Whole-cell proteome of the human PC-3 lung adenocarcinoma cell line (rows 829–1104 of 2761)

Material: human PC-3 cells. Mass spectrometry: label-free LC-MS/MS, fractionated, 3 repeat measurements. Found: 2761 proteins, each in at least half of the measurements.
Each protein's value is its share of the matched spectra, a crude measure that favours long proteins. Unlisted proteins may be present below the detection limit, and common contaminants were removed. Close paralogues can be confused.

829. Eukaryotic initiation factor 4A-III (EIF4A3)  260 ppm
830. Vesicular integral-membrane protein VIP36 (LMAN2)  260 ppm
831. Sodium/potassium-transporting ATPase subunit beta-3 (ATP1B3)  260 ppm
832. Aminoacyl tRNA synthase complex-interacting multifunctional protein 2 (AIMP2)  260 ppm
833. Gamma-adducin (ADD3)  260 ppm
834. COP9 signalosome complex subunit 5 (COPS5)  260 ppm
835. 26S proteasome non-ATPase regulatory subunit 6 (PSMD6)  260 ppm
836. Peroxisomal acyl-coenzyme A oxidase 1 (ACOX1)  260 ppm
837. N-alpha-acetyltransferase 25, NatB auxiliary subunit (NAA25)  260 ppm
838. Rabankyrin-5 (ANKFY1)  260 ppm
839. Cadherin-1 (CDH1)  260 ppm
840. Delta(24)-sterol reductase (DHCR24)  260 ppm
841. RNA-binding protein 4 (RBM4)  260 ppm
842. Glutathione reductase, mitochondrial (GSR)  250 ppm
843. Golgi reassembly-stacking protein 2 (GORASP2)  250 ppm
844. Thioredoxin-dependent peroxide reductase, mitochondrial (PRDX3)  250 ppm
845. Alpha-centractin (ACTR1A)  250 ppm
846. Aminoacyl tRNA synthase complex-interacting multifunctional protein 1 (AIMP1)  250 ppm
847. Nucleoside diphosphate kinase A (NME1)  250 ppm, detected in 2 of 3
848. Proteasome subunit alpha type-6 (PSMA6)  250 ppm
849. High mobility group protein B1 (HMGB1)  250 ppm, detected in 2 of 3
850. Lysosome-associated membrane glycoprotein 2 (LAMP2)  250 ppm
851. Leucine-rich repeat-containing protein 59 (LRRC59)  250 ppm
852. Ubiquitin carboxyl-terminal hydrolase 15 (USP15)  250 ppm
853. Rho-associated protein kinase 2 (ROCK2)  250 ppm, detected in 2 of 3
854. Ubiquitin carboxyl-terminal hydrolase 7 (USP7)  250 ppm
855. Parafibromin (CDC73)  250 ppm
856. Golgi resident protein GCP60 (ACBD3)  250 ppm
857. Serine/threonine-protein phosphatase 6 regulatory subunit 3 (PPP6R3)  250 ppm
858. Galactokinase (GALK1)  250 ppm
859. Actin-related protein 2/3 complex subunit 2 (ARPC2)  250 ppm, detected in 2 of 3
860. Occludin (OCLN)  250 ppm
861. Double-stranded RNA-binding protein Staufen homolog 1 (STAU1)  250 ppm
862. Nectin-4 (NECTIN4)  250 ppm
863. Protein NDRG1 (NDRG1)  250 ppm
864. Unconventional myosin-Ib (MYO1B)  250 ppm
865. Ran-binding protein 3 (RANBP3)  250 ppm
866. Inactive tyrosine-protein kinase 7 (PTK7)  250 ppm
867. Succinate--CoA ligase [GDP-forming] subunit beta, mitochondrial (SUCLG2)  250 ppm
868. Proteasome subunit beta type-1 (PSMB1)  250 ppm
869. Serine/threonine-protein phosphatase 2A catalytic subunit alpha isoform (PPP2CA)  250 ppm
870. Guanine nucleotide-binding protein G(s) subunit alpha isoforms short (GNAS)  250 ppm
871. Erlin-1 (ERLIN1)  250 ppm
872. Golgin subfamily A member 4 (GOLGA4)  250 ppm
873. La-related protein 1 (LARP1)  250 ppm
874. Protein arginine N-methyltransferase 1 (PRMT1)  240 ppm
875. Nardilysin (NRDC)  240 ppm
876. ADP-ribosylation factor 4 (ARF4)  240 ppm
877. Choline transporter-like protein 2 (SLC44A2)  240 ppm
878. Inner nuclear membrane protein Man1 (LEMD3)  240 ppm
879. Echinoderm microtubule-associated protein-like 4 (EML4)  240 ppm
880. Lysosome-associated membrane glycoprotein 1 (LAMP1)  240 ppm
881. Coatomer subunit epsilon (COPE)  240 ppm
882. Epidermal growth factor receptor substrate 15 (EPS15)  240 ppm
883. Carbonyl reductase [NADPH] 1 (CBR1)  240 ppm, detected in 2 of 3
884. NEDD8-activating enzyme E1 regulatory subunit (NAE1)  240 ppm
885. Copine-3 (CPNE3)  240 ppm
886. Retinoic acid-induced protein 3 (GPRC5A)  240 ppm
887. V-type proton ATPase subunit E 1 (ATP6V1E1)  240 ppm, detected in 2 of 3
888. Isocitrate dehydrogenase [NAD] subunit alpha, mitochondrial (IDH3A)  240 ppm
889. Mitochondrial import inner membrane translocase subunit TIM50 (TIMM50)  240 ppm
890. BOS complex subunit NCLN (NCLN)  240 ppm
891. Protein FAM3C (FAM3C)  240 ppm
892. Cytochrome c oxidase subunit 2 (MT-CO2)  240 ppm
893. Eukaryotic translation initiation factor 3 subunit H (EIF3H)  240 ppm
894. GTPase-activating protein and VPS9 domain-containing protein 1 (GAPVD1)  240 ppm, detected in 2 of 3
895. E3 UFM1-protein ligase 1 (UFL1)  240 ppm
896. Fructose-bisphosphate aldolase C (ALDOC)  240 ppm
897. Importin subunit alpha-1 (KPNA2)  240 ppm
898. Proteasome subunit beta type-4 (PSMB4)  240 ppm
899. 26S proteasome non-ATPase regulatory subunit 4 (PSMD4)  240 ppm
900. Cytosol aminopeptidase (LAP3)  240 ppm
901. Putative lipid scramblase CLPTM1 (CLPTM1)  240 ppm
902. Eukaryotic translation initiation factor 6 (EIF6)  230 ppm
903. Specifically androgen-regulated gene protein (SARG)  230 ppm
904. Excitatory amino acid transporter 1 (SLC1A3)  230 ppm
905. Ubiquitin carboxyl-terminal hydrolase 47 (USP47)  230 ppm, detected in 2 of 3
906. Alpha-2-macroglobulin receptor-associated protein (LRPAP1)  230 ppm
907. Beta-mannosidase (MANBA)  230 ppm
908. Microtubule-associated protein RP/EB family member 1 (MAPRE1)  230 ppm, detected in 2 of 3
909. Double-strand-break repair protein rad21 homolog (RAD21)  230 ppm
910. Protein LYRIC (MTDH)  230 ppm
911. Rho guanine nucleotide exchange factor 2 (ARHGEF2)  230 ppm
912. Mitochondrial import receptor subunit TOM40 homolog (TOMM40)  230 ppm
913. Aldo-keto reductase family 1 member C1 (AKR1C1)  230 ppm
914. UBX domain-containing protein 4 (UBXN4)  230 ppm
915. Protein disulfide-isomerase TMX3 (TMX3)  230 ppm
916. Glutathione S-transferase kappa 1 (GSTK1)  230 ppm
917. Chitinase domain-containing protein 1 (CHID1)  230 ppm
918. Translationally-controlled tumor protein (TPT1)  230 ppm
919. Calmodulin-1 (CALM1)  230 ppm
920. Phosphoribosylformylglycinamidine synthase (PFAS)  230 ppm
921. Protocadherin Fat 1 (FAT1)  230 ppm
922. Endoribonuclease Dicer (DICER1)  230 ppm, detected in 2 of 3
923. Activated RNA polymerase II transcriptional coactivator p15 (SUB1)  230 ppm, detected in 2 of 3
924. Acid ceramidase (ASAH1)  230 ppm
925. Bifunctional phosphoribosylaminoimidazole carboxylase/phosphoribosylaminoimidazole succinocarboxamide synthetase (PAICS)  230 ppm
926. Heterogeneous nuclear ribonucleoprotein A0 (HNRNPA0)  230 ppm
927. Rho GDP-dissociation inhibitor 1 (ARHGDIA)  230 ppm
928. Plasma membrane calcium-transporting ATPase 1 (ATP2B1)  230 ppm
929. Lysosome membrane protein 2 (SCARB2)  230 ppm
930. Protein O-GlcNAcase (OGA)  230 ppm
931. Transmembrane protein 43 (TMEM43)  230 ppm
932. Syndecan-1 (SDC1)  220 ppm
933. ATP-dependent RNA helicase DDX19A (DDX19A)  220 ppm
934. Lysosomal alpha-glucosidase (GAA)  220 ppm
935. COP9 signalosome complex subunit 4 (COPS4)  220 ppm
936. Importin subunit alpha-4 (KPNA3)  220 ppm
937. GDP-L-fucose synthase (GFUS)  220 ppm
938. Prefoldin subunit 3 (VBP1)  220 ppm
939. Xaa-Pro dipeptidase (PEPD)  220 ppm
940. Hsp70-binding protein 1 (HSPBP1)  220 ppm
941. Galactose mutarotase (GALM)  220 ppm
942. Protein SGT1 homolog (SUGT1)  220 ppm
943. Nicotinate-nucleotide pyrophosphorylase [carboxylating] (QPRT)  220 ppm
944. Endoplasmic reticulum resident protein 44 (ERP44)  220 ppm
945. Ras-related protein Rab-5C (RAB5C)  220 ppm
946. Small ribosomal subunit protein uS4 (RPS9)  220 ppm
947. Large ribosomal subunit protein uL4 (RPL4)  220 ppm
948. N(G),N(G)-dimethylarginine dimethylaminohydrolase 1 (DDAH1)  220 ppm
949. Translin (TSN)  220 ppm
950. Emerin (EMD)  220 ppm, detected in 2 of 3
951. Cold shock domain-containing protein E1 (CSDE1)  220 ppm
952. Golgi phosphoprotein 3 (GOLPH3)  220 ppm
953. Proteasome subunit alpha type-7 (PSMA7)  220 ppm, detected in 2 of 3
954. Enoyl-CoA delta isomerase 1, mitochondrial (ECI1)  220 ppm, detected in 2 of 3
955. Small nuclear ribonucleoprotein-associated proteins B and B' (SNRPB)  220 ppm, detected in 2 of 3
956. Proteasome subunit alpha type-3 (PSMA3)  220 ppm, detected in 2 of 3
957. RelA-associated inhibitor (PPP1R13L)  220 ppm
958. Thimet oligopeptidase (THOP1)  220 ppm
959. Nuclear pore glycoprotein p62 (NUP62)  220 ppm
960. Ubiquitin conjugation factor E4 A (UBE4A)  220 ppm
961. FAST kinase domain-containing protein 4 (TBRG4)  220 ppm
962. E3 ubiquitin/ISG15 ligase TRIM25 (TRIM25)  220 ppm
963. Galectin-3-binding protein (LGALS3BP)  220 ppm
964. Importin-4 (IPO4)  220 ppm
965. Uridine 5'-monophosphate synthase (UMPS)  220 ppm
966. Transmembrane 9 superfamily member 4 (TM9SF4)  210 ppm
967. Caveolae-associated protein 1 (CAVIN1)  210 ppm
968. Clusterin (CLU)  210 ppm
969. Proteasome subunit beta type-3 (PSMB3)  210 ppm
970. Protein-L-isoaspartate(D-aspartate) O-methyltransferase (PCMT1)  210 ppm
971. Septin-11 (SEPTIN11)  210 ppm
972. F-actin-capping protein subunit alpha-2 (CAPZA2)  210 ppm
973. Translocon-associated protein subunit delta (SSR4)  210 ppm
974. Large ribosomal subunit protein uL11 (RPL12)  210 ppm
975. A-kinase anchor protein 9 (AKAP9)  210 ppm
976. Replication factor C subunit 5 (RFC5)  210 ppm
977. AP-3 complex subunit delta-1 (AP3D1)  210 ppm
978. Stromal interaction molecule 1 (STIM1)  210 ppm
979. Receptor-type tyrosine-protein phosphatase F (PTPRF)  210 ppm
980. Eukaryotic translation initiation factor 3 subunit J (EIF3J)  210 ppm, detected in 2 of 3
981. Proteasome inhibitor PI31 subunit (PSMF1)  210 ppm
982. Large ribosomal subunit protein eL13 (RPL13)  210 ppm, detected in 2 of 3
983. Ribosome biogenesis protein BOP1 (BOP1)  210 ppm
984. Catalase (CAT)  210 ppm
985. Serine/threonine-protein phosphatase 2A 56 kDa regulatory subunit delta isoform (PPP2R5D)  210 ppm
986. Serine/arginine-rich splicing factor 2 (SRSF2)  210 ppm
987. Glyoxalase domain-containing protein 4 (GLOD4)  210 ppm, detected in 2 of 3
988. Mitochondrial import inner membrane translocase subunit TIM44 (TIMM44)  210 ppm
989. Casein kinase II subunit alpha (CSNK2A1)  210 ppm
990. Clustered mitochondria protein homolog (CLUH)  210 ppm, detected in 2 of 3
991. Apoptosis inhibitor 5 (API5)  210 ppm
992. E3 ubiquitin-protein ligase UBR5 (UBR5)  210 ppm
993. Branched-chain-amino-acid aminotransferase, mitochondrial (BCAT2)  210 ppm
994. Peptidyl-prolyl cis-trans isomerase D (PPID)  210 ppm
995. ATP synthase peripheral stalk subunit OSCP, mitochondrial (ATP5PO)  210 ppm
996. Methionine adenosyltransferase 2 subunit beta (MAT2B)  210 ppm
997. Replication factor C subunit 2 (RFC2)  210 ppm
998. Ladinin-1 (LAD1)  210 ppm
999. Signal peptidase complex subunit 2 (SPCS2)  210 ppm
1000. Negative elongation factor A (NELFA)  210 ppm
1001. Erlin-2 (ERLIN2)  210 ppm
1002. Mucin-1 (MUC1)  210 ppm
1003. Ribonuclease inhibitor (RNH1)  210 ppm
1004. L-aminoadipate-semialdehyde dehydrogenase-phosphopantetheinyl transferase (AASDHPPT)  210 ppm
1005. HEAT repeat-containing protein 5B (HEATR5B)  200 ppm, detected in 2 of 3
1006. Adapter molecule crk (CRK)  200 ppm
1007. Thioredoxin domain-containing protein 5 (TXNDC5)  200 ppm
1008. Estradiol 17-beta-dehydrogenase 11 (HSD17B11)  200 ppm
1009. Chloride intracellular channel protein 4 (CLIC4)  200 ppm, detected in 2 of 3
1010. Hydroxyacyl-coenzyme A dehydrogenase, mitochondrial (HADH)  200 ppm, detected in 2 of 3
1011. RNA-binding protein 12 (RBM12)  200 ppm
1012. E3 ubiquitin-protein ligase HECTD1 (HECTD1)  200 ppm
1013. Tropomyosin alpha-1 chain (TPM1)  200 ppm, detected in 2 of 3
1014. Atlastin-2 (ATL2)  200 ppm
1015. Melanoma inhibitory activity protein 2 (MIA2)  200 ppm
1016. Signal transducer and activator of transcription 2 (STAT2)  200 ppm
1017. Cytoplasmic 60S subunit biogenesis factor ZNF622 (ZNF622)  200 ppm
1018. Immunoglobulin-binding protein 1 (IGBP1)  200 ppm
1019. Rab3 GTPase-activating protein catalytic subunit (RAB3GAP1)  200 ppm
1020. Delta-1-pyrroline-5-carboxylate dehydrogenase, mitochondrial (ALDH4A1)  200 ppm
1021. Nuclear receptor corepressor 1 (NCOR1)  200 ppm
1022. Ubiquitin-like modifier-activating enzyme 6 (UBA6)  200 ppm
1023. Double-strand break repair protein MRE11 (MRE11)  200 ppm
1024. Microsomal glutathione S-transferase 1 (MGST1)  200 ppm
1025. 28S rRNA (cytosine(4447)-C(5))-methyltransferase (NOP2)  200 ppm
1026. Pleiotropic regulator 1 (PLRG1)  200 ppm
1027. Dehydrogenase/reductase SDR family member 7 (DHRS7)  200 ppm
1028. WASH complex subunit 2A (WASHC2A)  200 ppm, detected in 2 of 3
1029. Transmembrane 9 superfamily member 2 (TM9SF2)  200 ppm
1030. Cytochrome b-c1 complex subunit Rieske, mitochondrial (UQCRFS1)  200 ppm
1031. Succinate-semialdehyde dehydrogenase, mitochondrial (ALDH5A1)  200 ppm
1032. Tumor protein D52 (TPD52)  200 ppm
1033. Destrin (DSTN)  200 ppm
1034. Ubiquitin-conjugating enzyme E2 K (UBE2K)  200 ppm
1035. ADP/ATP translocase 1 (SLC25A4)  200 ppm
1036. Protein RRP5 homolog (PDCD11)  200 ppm
1037. Annexin A7 (ANXA7)  200 ppm
1038. Cytochrome b-c1 complex subunit 1, mitochondrial (UQCRC1)  200 ppm
1039. Tetratricopeptide repeat protein 1 (TTC1)  200 ppm
1040. UDP-glucose 4-epimerase (GALE)  200 ppm
1041. Malectin (MLEC)  200 ppm
1042. Symplekin (SYMPK)  200 ppm
1043. Proteasome subunit beta type-7 (PSMB7)  200 ppm
1044. Deoxyuridine 5'-triphosphate nucleotidohydrolase, mitochondrial (DUT)  200 ppm, detected in 2 of 3
1045. Phosphopantothenate--cysteine ligase (PPCS)  190 ppm
1046. Chromodomain-helicase-DNA-binding protein 4 (CHD4)  190 ppm
1047. SRSF protein kinase 1 (SRPK1)  190 ppm
1048. WD repeat-containing protein 43 (WDR43)  190 ppm
1049. YLP motif-containing protein 1 (YLPM1)  190 ppm
1050. Isocitrate dehydrogenase [NAD] subunit beta, mitochondrial (IDH3B)  190 ppm
1051. Importin subunit alpha-5 (KPNA1)  190 ppm
1052. Nucleolar protein 58 (NOP58)  190 ppm
1053. Phosphopentomutase (PGM2)  190 ppm
1054. Ubiquitin carboxyl-terminal hydrolase 39 (USP39)  190 ppm
1055. COP9 signalosome complex subunit 3 (COPS3)  190 ppm
1056. Bifunctional polynucleotide phosphatase/kinase (PNKP)  190 ppm
1057. EH domain-containing protein 4 (EHD4)  190 ppm
1058. Small ribosomal subunit protein mS22 (MRPS22)  190 ppm
1059. NADH dehydrogenase [ubiquinone] flavoprotein 2, mitochondrial (NDUFV2)  190 ppm
1060. GrpE protein homolog 1, mitochondrial (GRPEL1)  190 ppm
1061. Vacuolar protein sorting-associated protein 4B (VPS4B)  190 ppm
1062. Tumor-associated calcium signal transducer 2 (TACSTD2)  190 ppm
1063. Secernin-1 (SCRN1)  190 ppm
1064. Aflatoxin B1 aldehyde reductase member 2 (AKR7A2)  190 ppm
1065. Lupus La protein (SSB)  190 ppm
1066. Pro-cathepsin H (CTSH)  190 ppm
1067. 5'-AMP-activated protein kinase subunit gamma-1 (PRKAG1)  190 ppm
1068. 26S proteasome non-ATPase regulatory subunit 14 (PSMD14)  190 ppm
1069. von Willebrand factor A domain-containing protein 8 (VWA8)  190 ppm, detected in 2 of 3
1070. Membrane-associated progesterone receptor component 2 (PGRMC2)  190 ppm
1071. Ribose-phosphate pyrophosphokinase 1 (PRPS1)  190 ppm
1072. Ras-related protein Rab-3D (RAB3D)  190 ppm, detected in 2 of 3
1073. Cullin-5 (CUL5)  190 ppm
1074. U4/U6.U5 tri-snRNP-associated protein 1 (SART1)  190 ppm
1075. Methylcrotonoyl-CoA carboxylase beta chain, mitochondrial (MCCC2)  190 ppm
1076. Band 4.1-like protein 3 (EPB41L3)  180 ppm
1077. Nucleoporin p58/p45 (NUP58)  180 ppm
1078. Protein phosphatase 3 catalytic subunit alpha (PPP3CA)  180 ppm
1079. Bifunctional coenzyme A synthase (COASY)  180 ppm
1080. Triokinase/FMN cyclase (TKFC)  180 ppm
1081. Nuclear pore complex protein Nup98-Nup96 (NUP98)  180 ppm
1082. Serine/threonine-protein kinase Nek9 (NEK9)  180 ppm
1083. Guanine nucleotide-binding protein-like 3 (GNL3)  180 ppm
1084. DDRGK domain-containing protein 1 (DDRGK1)  180 ppm
1085. UBX domain-containing protein 1 (UBXN1)  180 ppm
1086. Ankycorbin (RAI14)  180 ppm
1087. Voltage-gated monoatomic cation channel TMEM109 (TMEM109)  180 ppm
1088. Lysophospholipid acyltransferase 5 (LPCAT3)  180 ppm
1089. Coronin-1C (CORO1C)  180 ppm
1090. Histone-binding protein RBBP4 (RBBP4)  180 ppm
1091. Membrane-associated progesterone receptor component 1 (PGRMC1)  180 ppm
1092. Sec1 family domain-containing protein 1 (SCFD1)  180 ppm
1093. Oxygen-dependent coproporphyrinogen-III oxidase, mitochondrial (CPOX)  180 ppm
1094. cAMP-dependent protein kinase type II-alpha regulatory subunit (PRKAR2A)  180 ppm
1095. Prolow-density lipoprotein receptor-related protein 1 (LRP1)  180 ppm
1096. Structural maintenance of chromosomes flexible hinge domain-containing protein 1 (SMCHD1)  180 ppm, detected in 2 of 3
1097. Ras-related protein Rab-6A (RAB6A)  180 ppm
1098. Protein SEC13 homolog (SEC13)  180 ppm
1099. Beta-hexosaminidase subunit beta (HEXB)  180 ppm
1100. Phosphatidylinositol transfer protein beta isoform (PITPNB)  180 ppm
1101. RNA transcription, translation and transport factor protein (RTRAF)  180 ppm, detected in 2 of 3
1102. Cullin-1 (CUL1)  180 ppm
1103. Cell division cycle 5-like protein (CDC5L)  180 ppm
1104. Nuclear pore complex protein Nup133 (NUP133)  180 ppm